EIF1AY – Eukaryotic translation initiation factor 4C in Sus scrofa [ENSSSCP00000021120]

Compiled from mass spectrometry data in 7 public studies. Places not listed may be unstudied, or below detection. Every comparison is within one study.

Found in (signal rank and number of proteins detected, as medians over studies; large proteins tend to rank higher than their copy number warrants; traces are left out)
• granulosa cells; rank 740 of 4300 (1 study)
• IPEC-J2 cells (Sus scrofa with Salmonella enterica); rank 760 of 2100 (1 study)
• endometrium; rank 1200 of 5100 (1 study)
• IPEC-J2 cells; rank 950 of 2000 (1 study)
• left ventricle; rank 1500 of 5000 (1 study)
• right ventricle; rank 1600 of 5000 (1 study)
• right atrium; rank 1800 of 5200 (1 study)
• left atrium; rank 2000 of 5200 (1 study)
• anterior pituitary cells; rank 2500 of 6400 (1 study)
• lung lower lobe; rank 1800 of 3200 (1 study)
• kidney; rank 2000 of 3300 (1 study)
• lung upper lobe; rank 1900 of 2900 (1 study)